# Cricetulus griseus LOC100770709 – Heterogeneous nuclear ribonucleoprotein G

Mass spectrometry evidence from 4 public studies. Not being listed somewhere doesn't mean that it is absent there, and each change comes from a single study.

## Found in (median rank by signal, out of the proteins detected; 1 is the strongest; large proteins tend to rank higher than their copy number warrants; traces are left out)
CHO-K1GS cells — rank 1300 of 4700 (1 study)
CHO-K1 cells — rank 2200 of 4400 (3 studies, 1100 to 2500)

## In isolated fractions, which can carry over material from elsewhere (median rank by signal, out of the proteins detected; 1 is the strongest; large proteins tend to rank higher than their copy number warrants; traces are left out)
CHO cells, culture medium — rank 270 of 1400 (1 study)